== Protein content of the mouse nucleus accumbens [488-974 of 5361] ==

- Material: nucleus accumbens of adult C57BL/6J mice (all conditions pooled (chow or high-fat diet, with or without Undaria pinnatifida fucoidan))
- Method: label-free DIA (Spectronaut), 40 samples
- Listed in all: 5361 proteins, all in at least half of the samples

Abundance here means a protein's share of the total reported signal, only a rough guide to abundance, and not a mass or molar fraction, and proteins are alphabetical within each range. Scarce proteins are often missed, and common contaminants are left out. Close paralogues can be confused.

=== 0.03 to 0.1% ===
Gene name,Protein name
Apoe,Apolipoprotein E
Diras2,GTP-binding protein Di-Ras2
Enoph1,Enolase-phosphatase E1
Kxd1,KxDL motif-containing protein 1
Letm1,Mitochondrial proton/calcium exchanger protein
Mpp2,MAGUK p55 subfamily member 2
Pccb,"Propionyl-CoA carboxylase beta chain, mitochondrial"
Pfkl,"ATP-dependent 6-phosphofructokinase, liver type"
Prkcg,Protein kinase C gamma type
Psma6,Proteasome subunit alpha type-6
Rtn4,Reticulon-4
Stx1a,Syntaxin-1A
Taldo1,Transaldolase
Tprg1l,Tumor protein p63-regulated gene 1-like protein
Tst,Thiosulfate sulfurtransferase
Tufm,"Elongation factor Tu, mitochondrial"

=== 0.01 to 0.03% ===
Symbol,Name
Aars1,"Alanine--tRNA ligase, cytoplasmic"
Abi1,Abl interactor 1
Abr,Active breakpoint cluster region-related protein
Acaa1a,"3-ketoacyl-CoA thiolase A, peroxisomal"
Acaa2,"3-ketoacyl-CoA thiolase, mitochondrial"
Acad9,"Complex I assembly factor ACAD9, mitochondrial"
Acadm,"Medium-chain specific acyl-CoA dehydrogenase, mitochondrial"
Acat2,"Acetyl-CoA acetyltransferase, cytosolic"
Acot13,Acyl-coenzyme A thioesterase 13
Acot9,"Acyl-coenzyme A thioesterase 9, mitochondrial"
Acsbg1,Long-chain-fatty-acid--CoA ligase ACSBG1
Acsf2,"Medium-chain acyl-CoA ligase ACSF2, mitochondrial"
Acsl6,Long chain acyl-CoA synthetase 6 isoform 3
Actbl2,Beta-actin-like protein 2
Actr3b,Actin-related protein 3B
Acyp1,Acylphosphatase-1
Acyp2,Acylphosphatase-2
Adam22,Disintegrin and metalloproteinase domain-containing protein 22
Adap1,Protein Adap1
Adcy5,Adenylate cyclase type 5
Add3,Gamma-adducin
Adissp,Adipose-secreted signaling protein
Adss1,Adenylosuccinate synthetase isozyme 1
Adss2,Adenylosuccinate synthetase isozyme 2
Agap3,"Arf-GAP with GTPase, ANK repeat and PH domain-containing protein 3"
Ahsa1,Activator of 90 kDa heat shock protein ATPase homolog 1
Ak3,"GTP:AMP phosphotransferase AK3, mitochondrial"
Akr7a2,Aflatoxin B1 aldehyde reductase member 2
Alad,Delta-aminolevulinic acid dehydratase
Aldh1a1,Aldehyde dehydrogenase 1A1
Aldh1b1,"Aldehyde dehydrogenase X, mitochondrial"
Aldh1l1,Cytosolic 10-formyltetrahydrofolate dehydrogenase
Als2,Alsin
Anp32a,Acidic leucine-rich nuclear phosphoprotein 32 family member A
Anxa7,Annexin A7
Ap1m1,AP-1 complex subunit mu-1
Ap3b2,AP-3 complex subunit beta-2
Ap3m2,AP-3 complex subunit mu-2
Apoa1,Apolipoprotein A-I
Arf5,ADP-ribosylation factor 5
Arf6,ADP-ribosylation factor 6
Arl3,ADP-ribosylation factor-like protein 3
Arl5a,ADP-ribosylation factor-like protein 5A
Arl6ip5,PRA1 family protein 3
Arl8a,ADP-ribosylation factor-like protein 8A
Arpc3,Actin-related protein 2/3 complex subunit 3
Arpc5,Actin-related protein 2/3 complex subunit 5
Asah1,Acid ceramidase
Asns,Asparagine synthetase [glutamine-hydrolyzing]
Aspscr1,Tether containing UBX domain for GLUT4
Asrgl1,Isoaspartyl peptidase/L-asparaginase
Ass1,Argininosuccinate synthase
Atic,Bifunctional purine biosynthesis protein ATIC
Atp1b3,Sodium/potassium-transporting ATPase subunit beta-3
Atp5me,"ATP synthase F(0) complex subunit e, mitochondrial"
Atp8a1,Phospholipid-transporting ATPase IA
Bcat1,"Branched-chain-amino-acid aminotransferase, cytosolic"
Bckdha,"2-oxoisovalerate dehydrogenase subunit alpha, mitochondrial"
Blvra,Biliverdin reductase A
Bnip2,BCL2/adenovirus E1B 19 kDa protein-interacting protein 2
Bpnt1,"3'(2'),5'-bisphosphate nucleotidase 1"
C1qbp,"Complement component 1 Q subcomponent-binding protein, mitochondrial"
Cab39,Calcium-binding protein 39
Cacybp,Calcyclin-binding protein
Cadm4,Cell adhesion molecule 4
Camk2d,Calcium/calmodulin-dependent protein kinase type II subunit delta
Camk4,Calcium/calmodulin-dependent protein kinase type IV
Caskin1,Caskin-1
Cd200,OX-2 membrane glycoprotein
Cdc37,Hsp90 co-chaperone Cdc37
Cdk5,Cyclin-dependent kinase 5
Cfl2,Cofilin-2
Clta,Clathrin light chain A
Cltb,Clathrin light chain B
Clu,Clusterin
Cmas,N-acylneuraminate cytidylyltransferase
Cndp2,Cytosolic non-specific dipeptidase
Cntnap2,Contactin-associated protein-like 2
Cops2,COP9 signalosome complex subunit 2
Cops3,COP9 signalosome complex subunit 3
Cops4,COP9 signalosome complex subunit 4
Coro1b,Coronin-1B
Coro1c,Coronin-1C
Cpe,Carboxypeptidase E
Cpne6,Copine-6
Cryab,Alpha-crystallin B chain
Csnk2a1,Casein kinase II subunit alpha
Csrp1,Cysteine and glycine-rich protein 1
Cst3,Cystatin-C
Ctsb,Cathepsin B
Ctsd,Cathepsin D
Cttn,Src substrate cortactin
Cul3,Cullin-3
Cyb5b,Cytochrome b5 type B
Cyb5r3,NADH-cytochrome b5 reductase 3
Cycs,"Cytochrome c, somatic"
Cyria,CYFIP-related Rac1 interactor A
Dab1,Disabled homolog 1
Dars1,"Aspartate--tRNA ligase, cytoplasmic"
Dbn1,Drebrin
Dclk1,Serine/threonine-protein kinase DCLK1
Dctn1,Dynactin subunit 1
Ddah2,Putative hydrolase DDAH2
Ddb1,DNA damage-binding protein 1
Ddx1,ATP-dependent RNA helicase DDX1
Ddx39b,Spliceosome RNA helicase Ddx39b
Ddx5,Probable ATP-dependent RNA helicase DDX5
Ddx6,Probable ATP-dependent RNA helicase DDX6
Dip2a,Disco-interacting protein 2 homolog A
Diras1,GTP-binding protein Di-Ras1
Dlg1,Disks large homolog 1
Dlg2,Disks large homolog 2
Dmtn,Dematin
Dnpep,Aspartyl aminopeptidase
Dph1,2-(3-amino-3-carboxypropyl)histidine synthase subunit 1
Dtd1,D-aminoacyl-tRNA deacylase 1
Dusp3,Dual specificity protein phosphatase 3
Dync1i1,Cytoplasmic dynein 1 intermediate chain 1
Dync1li1,Cytoplasmic dynein 1 light intermediate chain 1
Echs1,"Enoyl-CoA hydratase, mitochondrial"
Eci1,"Enoyl-CoA delta isomerase 1, mitochondrial"
Eef1d,Elongation factor 1-delta
Eif3a,Eukaryotic translation initiation factor 3 subunit A
Eif3d,Eukaryotic translation initiation factor 3 subunit D
Eif4a1,Eukaryotic initiation factor 4A-I
Eif4h,Eukaryotic translation initiation factor 4H
Elob,Elongin-B
Endod1,Endonuclease domain-containing 1 protein
Epb41l2,Band 4.1-like protein 2
Epn1,Epsin-1
Eprs1,Bifunctional glutamate/proline--tRNA ligase
Eps15l1,Epidermal growth factor receptor substrate 15-like 1
Erp29,Endoplasmic reticulum resident protein 29
Fabp7,"Fatty acid-binding protein, brain"
Fahd2a,"Oxaloacetate tautomerase Fahd2a, mitochondrial"
Fasn,Fatty acid synthase
Fbxl16,F-box/LRR-repeat protein 16
Fbxo2,F-box only protein 2
Fech,"Ferrochelatase, mitochondrial"
Fkbp2,Peptidyl-prolyl cis-trans isomerase FKBP2
G6pdx,Glucose-6-phosphate 1-dehydrogenase X
Gaa,Lysosomal alpha-glucosidase
Gad1,Glutamate decarboxylase 1
Ganab,Neutral alpha-glucosidase AB
Gars1,Glycine--tRNA ligase
Gdap1l1,Ganglioside-induced differentiation-associated protein 1-like 1
Get3,ATPase GET3
Glod4,Glyoxalase domain-containing protein 4
Glrx3,Glutaredoxin-3
Gmfb,Glia maturation factor beta
Gmps,GMP synthase [glutamine-hydrolyzing]
Gnal,"Guanine nucleotide binding protein, alpha stimulating, olfactory type"
Gnas,Guanine nucleotide-binding protein G(s) subunit alpha isoforms short
Gnaz,Guanine nucleotide-binding protein G(z) subunit alpha
Gnb5,Guanine nucleotide-binding protein subunit beta-5
Golph3l,Golgi phosphoprotein 3-like
Gpd1,"Glycerol-3-phosphate dehydrogenase [NAD(+)], cytoplasmic"
Gphn,Gephyrin
Gps1,COP9 signalosome complex subunit 1
Gpx1,Glutathione peroxidase 1
Gsk3a,Glycogen synthase kinase-3 alpha
Gsk3b,Glycogen synthase kinase-3 beta
Gsr,"Glutathione reductase, mitochondrial"
Gsta4,Glutathione S-transferase A4
Gsto1,Glutathione S-transferase omega-1
Gucy1b1,Guanylate cyclase soluble subunit beta-1
Guk1,Guanylate kinase
H2ac20/Hist2h2aa1,Histone H2A type 2-C
Hadh,"Hydroxyacyl-coenzyme A dehydrogenase, mitochondrial"
Hadha,"Trifunctional enzyme subunit alpha, mitochondrial"
Hagh,"Hydroxyacylglutathione hydrolase, mitochondrial"
Hars1,"Histidine--tRNA ligase, cytoplasmic"
Hcn3,Potassium/sodium hyperpolarization-activated cyclic nucleotide-gated channel 3
Hcn4,Potassium/sodium hyperpolarization-activated cyclic nucleotide-gated channel 4
Hdhd2,Haloacid dehalogenase-like hydrolase domain-containing protein 2
Hgs,Hepatocyte growth factor-regulated tyrosine kinase substrate
Hibadh,"3-hydroxyisobutyrate dehydrogenase, mitochondrial"
Hibch,"3-hydroxyisobutyryl-CoA hydrolase, mitochondrial"
Hip1r,Huntingtin-interacting protein 1-related protein
Hmgb1,High mobility group protein B1
Hnrnpa1,Heterogeneous nuclear ribonucleoprotein A1
Hnrnpab,Heterogeneous nuclear ribonucleoprotein A/B
Hnrnph2,Heterogeneous nuclear ribonucleoprotein H2
Hnrnpu,Heterogeneous nuclear ribonucleoprotein U
Hpcal1,Hippocalcin-like protein 1
Hspa1b,Heat shock 70 kDa protein 1B
Hspa2,Heat shock-related 70 kDa protein 2
Huwe1,E3 ubiquitin-protein ligase HUWE1
Idh2,"Isocitrate dehydrogenase [NADP], mitochondrial"
Ina,Alpha-internexin
Inpp1,Inositol polyphosphate 1-phosphatase
Inpp4a,"Type I inositol 3,4-bisphosphate 4-phosphatase"
Ipo5,Importin-5
Ipo7,Importin-7
Isyna1,Inositol-3-phosphate synthase 1
Itpka,Inositol-trisphosphate 3-kinase A
Ivd,"Isovaleryl-CoA dehydrogenase, mitochondrial"
Kbtbd11,Kelch repeat and BTB domain-containing protein 11
Kcna1,Potassium voltage-gated channel subfamily A member 1
Kcnd2,A-type voltage-gated potassium channel KCND2
Kctd12,BTB/POZ domain-containing protein KCTD12
Kif1a,Kinesin-like protein KIF1A
Kif21a,Kinesin-like protein KIF21A
Kif2a,Kinesin-like protein KIF2A
Kif5c,Kinesin heavy chain isoform 5C
Klc1,Kinesin light chain 1
Kpna4,Importin subunit alpha-3
Kyat3,Kynurenine--oxoglutarate transaminase 3
Lancl1,Glutathione S-transferase LANCL1
Lancl2,LanC-like protein 2
Lap3,Cytosol aminopeptidase
Lcmt1,Leucine carboxyl methyltransferase 1
Lgalsl,Galectin-related protein
Lgi1,Leucine-rich glioma-inactivated protein 1
Lingo1,Leucine-rich repeat and immunoglobulin-like domain-containing nogo receptor-interacting protein 1
Lonp1,"Lon protease homolog, mitochondrial"
Lrpprc,"Leucine-rich PPR motif-containing protein, mitochondrial"
Lta4h,Leukotriene A-4 hydrolase
Lxn,Latexin
Lypla2,Acyl-protein thioesterase 2
Madd,MAP kinase-activating death domain protein
Map2k4,Dual specificity mitogen-activated protein kinase kinase 4
Map4,Microtubule-associated protein 4
Map4,Microtubule-associated protein
Mapk10,Mitogen-activated protein kinase 10
Mapre1,Microtubule-associated protein RP/EB family member 1
Mapre2,Microtubule-associated protein RP/EB family member 2
Mat2a,S-adenosylmethionine synthase isoform type-2
Mat2b,Methionine adenosyltransferase 2 subunit beta
Me1,NADP-dependent malic enzyme
Me3,"NADP-dependent malic enzyme, mitochondrial"
Mgll,Monoglyceride lipase
mt-Co2,Cytochrome c oxidase subunit 2
Mthfd1,"C-1-tetrahydrofolate synthase, cytoplasmic"
Naca,"Nascent polypeptide-associated complex subunit alpha, muscle-specific form"
Nae1,NEDD8-activating enzyme E1 regulatory subunit
Nans,N-acetylneuraminate-9-phosphate synthase
Nap1l4,Nucleosome assembly protein 1-like 4
Nars1,"Asparagine--tRNA ligase, cytoplasmic"
Naxd,ATP-dependent (S)-NAD(P)H-hydrate dehydratase
Nbea,Neurobeachin
Ncan,Neurocan core protein
Nceh1,Neutral cholesterol ester hydrolase 1
Nckipsd,NCK-interacting protein with SH3 domain
Ndrg3,Protein NDRG3
Ndrg4,Protein NDRG4
Necab2,N-terminal EF-hand calcium-binding protein 2
Nefl,Neurofilament light polypeptide
Nefm,Neurofilament medium polypeptide
Negr1,Neuronal growth regulator 1
Nfu1,"NFU1 iron-sulfur cluster scaffold homolog, mitochondrial"
Ngef,Ephexin-1
Nlgn3,Neuroligin-3
Nova1,RNA-binding protein Nova-1
Nptx1,Neuronal pentraxin-1
Nras,GTPase NRas
Nrcam,Neuronal cell adhesion molecule
Nsfl1c,NSFL1 cofactor p47
Nt5c,"5'(3')-deoxyribonucleotidase, cytosolic type"
Nt5dc3,5'-nucleotidase domain-containing protein 3
Ntm,Neurotrimin
Nudt3,Diphosphoinositol polyphosphate phosphohydrolase 1
Nutf2,Nuclear transport factor 2
Oat,"Ornithine aminotransferase, mitochondrial"
Ogt,UDP-N-acetylglucosamine--peptide N-acetylglucosaminyltransferase 110 kDa subunit
Omg,Oligodendrocyte-myelin glycoprotein
Opa1,"Dynamin-like GTPase OPA1, mitochondrial"
Opcml,Opioid binding protein/cell adhesion molecule-like
Osbpl1a,Oxysterol-binding protein-related protein 1
P4hb,Protein disulfide-isomerase
Pacs1,Phosphofurin acidic cluster sorting protein 1
Pacsin2,Protein kinase C and casein kinase substrate in neurons protein 2
Paics,Bifunctional phosphoribosylaminoimidazole carboxylase/phosphoribosylaminoimidazole succinocarboxamide synthetase
Pak3,Serine/threonine-protein kinase PAK 3
Palm,Paralemmin-1
Pcbp3,Poly(rC)-binding protein 3
Pcca,"Propionyl-CoA carboxylase alpha chain, mitochondrial"
Pcdh1,Protein Pcdh1
Pcp4,Calmodulin regulator protein PCP4
Pcyox1,Prenylcysteine oxidase 1
Pdap1,28 kDa heat- and acid-stable phosphoprotein
Pdcd5,Programmed cell death protein 5
Pdcd6,Programmed cell death protein 6
Pdcd6ip,Programmed cell death 6-interacting protein
Pde10a,"cAMP and cAMP-inhibited cGMP 3',5'-cyclic phosphodiesterase 10A"
Pde2a,"cGMP-dependent 3',5'-cyclic phosphodiesterase"
Pdhx,"Pyruvate dehydrogenase protein X component, mitochondrial"
Pdia6,Protein disulfide-isomerase A6
Pef1,Peflin
Pgd,"6-phosphogluconate dehydrogenase, decarboxylating"
Pgls,6-phosphogluconolactonase
Pgp,Glycerol-3-phosphate phosphatase
Phb2,Prohibitin-2
Phpt1,14 kDa phosphohistidine phosphatase
Pi4ka,Phosphatidylinositol 4-kinase alpha
Picalm,Phosphatidylinositol-binding clathrin assembly protein
Pin1,Peptidyl-prolyl cis-trans isomerase NIMA-interacting 1
Pip4k2a,Phosphatidylinositol 5-phosphate 4-kinase type-2 alpha
Pip4k2b,Phosphatidylinositol 5-phosphate 4-kinase type-2 beta
Pip5k1c,Phosphatidylinositol 4-phosphate 5-kinase type-1 gamma
Pitpna,Phosphatidylinositol transfer protein alpha isoform
Plpbp,Pyridoxal phosphate homeostasis protein
Pls3,Plastin-3
Pmm1,Phosphomannomutase 1
Por,NADPH--cytochrome P450 reductase
Ppa2,"Inorganic pyrophosphatase 2, mitochondrial"
Ppib,Peptidyl-prolyl cis-trans isomerase B
Ppm1e,Protein phosphatase 1E
Ppp1ca,Serine/threonine-protein phosphatase PP1-alpha catalytic subunit
Ppp1cb,Serine/threonine-protein phosphatase PP1-beta catalytic subunit
Ppp2r2a,Serine/threonine-protein phosphatase 2A 55 kDa regulatory subunit B alpha isoform
Ppp2r2d,Serine/threonine-protein phosphatase 2A 55 kDa regulatory subunit B delta isoform
Ppp2r5d,Protein Ppp2r5d
Ppp5c,Serine/threonine-protein phosphatase 5
Prep,Prolyl endopeptidase
Prkar1a,cAMP-dependent protein kinase type I-alpha regulatory subunit
Prkar1b,cAMP-dependent protein kinase type I-beta regulatory subunit
Prkar2a,"Protein kinase, cAMP dependent regulatory, type II alpha"
Prkcb,Protein kinase C beta type
Prkce,Protein kinase C epsilon type
Prmt1,Protein arginine N-methyltransferase 1
Prpsap2,Phosphoribosyl pyrophosphate synthase-associated protein 2
Prxl2a,Peroxiredoxin-like 2A
Prxl2b,Prostamide/prostaglandin F synthase
Psma1,Proteasome subunit alpha type-1
Psma3,Proteasome subunit alpha type-3
Psma4,Proteasome subunit alpha type-4
Psmb2,Proteasome subunit beta type-2
Psmb3,Proteasome subunit beta type-3
Psmb4,Proteasome subunit beta type-4
Psmb5,Proteasome subunit beta type-5
Psmb6,Proteasome subunit beta type-6
Psmc1,26S proteasome regulatory subunit 4
Psmc2,26S proteasome regulatory subunit 7
Psmc5,26S proteasome regulatory subunit 8
Psmc6,26S proteasome regulatory subunit 10B
Psmd1,26S proteasome non-ATPase regulatory subunit 1
Psmd11,26S proteasome non-ATPase regulatory subunit 11
Psmd12,26S proteasome non-ATPase regulatory subunit 12
Psmd14,26S proteasome non-ATPase regulatory subunit 14
Ptk2b,Protein-tyrosine kinase 2-beta
Ptpn11,Tyrosine-protein phosphatase non-receptor type 11
Ptpn5,Tyrosine-protein phosphatase non-receptor type 5
Ptpra,Receptor-type tyrosine-protein phosphatase
Pura,Transcriptional activator protein Pur-alpha
Pvalb,Parvalbumin alpha
Pygm,"Glycogen phosphorylase, muscle form"
Pzp,Pregnancy zone protein
Rab18,Ras-related protein Rab-18
Rab3b,Ras-related protein Rab-3B
Rab4b,Ras-related protein Rab-4B
Rab5a,Ras-related protein Rab-5A
Rab6b,Ras-related protein Rab-6B
Rabggta,Geranylgeranyl transferase type-2 subunit alpha
Rack1,Small ribosomal subunit protein RACK1
Rad23b,UV excision repair protein RAD23 homolog B
Rala,Ras-related protein Ral-A
Ralb,Ras-related protein Ral-B
Ranbp1,Ran-specific GTPase-activating protein
Rap2a,Ras-related protein Rap-2a
Rars1,"Arginine--tRNA ligase, cytoplasmic"
Rasal1,RasGAP-activating-like protein 1
Rbbp9,Serine hydrolase RBBP9
Relch,RAB11-binding protein RELCH
Rgs6,Regulator of G-protein signaling 6
Rnpep,Aminopeptidase B
Robo2,Roundabout homolog 2
Rock2,Rho-associated protein kinase
Rph3a,Rabphilin-3A
Rpl13,Large ribosomal subunit protein eL13
Rpl23a,Large ribosomal subunit protein uL23
Rplp1,Large ribosomal subunit protein P1
Rplp2,Large ribosomal subunit protein P2
Rps16,Small ribosomal subunit protein uS9
Rps18,Small ribosomal subunit protein uS13
Rps24,Small ribosomal subunit protein eS24
Rps3,Small ribosomal subunit protein uS3
Rps4x,Small ribosomal subunit protein eS4
Rps7,Small ribosomal subunit protein eS7
Rps8,Small ribosomal subunit protein eS8
Rps9,Small ribosomal subunit protein uS4
Rtcb,RNA-splicing ligase RtcB homolog
Ruvbl2,RuvB-like 2
S100a1,Protein S100
S100b,Protein S100-B
Sacm1l,Phosphatidylinositol-3-phosphatase SAC1
Sar1a,GTP-binding protein SAR1a
Sars,"Serine--tRNA ligase, cytoplasmic"
Scamp1,Secretory carrier-associated membrane protein 1
Scamp5,Secretory carrier-associated membrane protein 5
Sccpdh,Saccharopine dehydrogenase-like oxidoreductase
Scg2,Secretogranin-2
Scn2a,Sodium channel protein type 2 subunit alpha
Sept8,Septin-8
Septin11,Septin-11
Septin2,Septin-2
Septin9,Septin-9
Serpina1a,Alpha-1-antitrypsin 1-1
Serpinb6,Serpin B6
Set,Protein SET
Sgtb,Small glutamine-rich tetratricopeptide repeat-containing protein beta
Sh3bgrl3,SH3 domain-binding glutamic acid-rich-like protein 3
Sh3gl1,Endophilin-A2
Slc25a11,Mitochondrial 2-oxoglutarate/malate carrier protein
Slc25a22,Mitochondrial glutamate carrier 1
Slc2a3,"Solute carrier family 2, facilitated glucose transporter member 3"
Slc8a2,Sodium/calcium exchanger 2
Smap1,Stromal membrane-associated protein 1
Smap2,Stromal membrane-associated protein 2
Snrpe,Small nuclear ribonucleoprotein E
Snx12,"Sorting nexin 12, isoform CRA_b"
Sort1,Sortilin
Sptb,Spectrin beta 1
Sri,Sorcin
Srsf3,Serine/arginine-rich splicing factor 3
Stx12,Syntaxin-12
Sult4a1,Sulfotransferase 4A1
Sv2b,Synaptic vesicle glycoprotein 2B
Syt5,Synaptotagmin-5
Tardbp,TAR DNA-binding protein 43
Tars1,"Threonine--tRNA ligase 1, cytoplasmic"
Th,Tyrosine 3-monooxygenase
Them4,Acyl-coenzyme A thioesterase THEM4
Thop1,Thimet oligopeptidase
Timm44,Mitochondrial import inner membrane translocase subunit TIM44
Tmem132e,Transmembrane protein 132E
Tnik,Tnik protein
Tnks1bp1,182 kDa tankyrase-1-binding protein
Tom1l2,TOM1-like protein 2
Tpd52,Tumor protein D52
Tpm1,Tropomyosin alpha-1 chain
Tpp2,Tripeptidyl-peptidase 2
Tpt1,Translationally-controlled tumor protein
Trim2,Tripartite motif-containing protein 2
Trim28,Transcription intermediary factor 1-beta
Tsn,Translin
Ttyh1,Protein tweety homolog 1
Txndc17,Thioredoxin domain-containing protein 17
Txnl1,Thioredoxin-like protein 1
Txnrd1,"Thioredoxin reductase 1, cytoplasmic"
Ube2l3,Ubiquitin-conjugating enzyme E2 L3
Ube2m,NEDD8-conjugating enzyme Ubc12
Ube2o,(E3-independent) E2 ubiquitin-conjugating enzyme UBE2O
Ubr4,E3 ubiquitin-protein ligase UBR4
Ubxn6,UBX domain-containing protein 6
Uggt1,UDP-glucose:glycoprotein glucosyltransferase 1
Ugp2,UTP--glucose-1-phosphate uridylyltransferase
Uqcrc1,"Cytochrome b-c1 complex subunit 1, mitochondrial"
Uso1,General vesicular transport factor p115
Usp14,Ubiquitin carboxyl-terminal hydrolase 14
Usp9x,Ubiquitin carboxyl-terminal hydrolase 9X
Vamp1,Vesicle-associated membrane protein 1
Vars1,Valine--tRNA ligase
Vcl,Vinculin
Vdac3,Voltage-dependent anion-selective channel protein 3
Vps26a,Vacuolar protein sorting-associated protein 26A
Vps26b,Vacuolar protein sorting-associated protein 26B
Vps29,Vacuolar protein sorting-associated protein 29
Vps33a,Vacuolar protein sorting-associated protein 33A
Vps51,Vacuolar protein sorting-associated protein 51 homolog
Wars1,"Tryptophan--tRNA ligase, cytoplasmic"
Wasf1,Actin-binding protein WASF1
Wbp2,WW domain-binding protein 2
Wdr13,WD repeat-containing protein 13
Wdr37,WD repeat-containing protein 37
Wdr47,WD repeat-containing protein 47
Wdr7,WD repeat-containing protein 7
Xpnpep1,"X-prolyl aminopeptidase (Aminopeptidase P) 1, soluble, isoform CRA_b"
Xpo1,Exportin-1
Yars,"Tyrosine--tRNA ligase, cytoplasmic"
Ykt6,Synaptobrevin homolog YKT6